## ilvbl – 2-hydroxyacyl-CoA lyase 2, Danio rerio

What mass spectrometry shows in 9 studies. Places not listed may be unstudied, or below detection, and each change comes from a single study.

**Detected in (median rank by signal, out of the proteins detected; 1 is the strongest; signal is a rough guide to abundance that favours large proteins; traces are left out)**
gut; rank 180 of 480 (1 study)
gastrointestinal tract; rank 520 of 1700 (1 study)
liver; rank 1100 of 5200 (1 study)
ventricle; rank 1600 of 5000 (1 study)
PAC2 cells; rank 2000 of 6400 (1 study)
atrium; rank 2300 of 5300 (1 study)
sperm; rank 2500 of 4700 (1 study)
embryo; rank 3800 of 7700 (1 study)
larva; rank 3500 of 6000 (1 study)
larval trunk; rank 3500 of 5700 (1 study)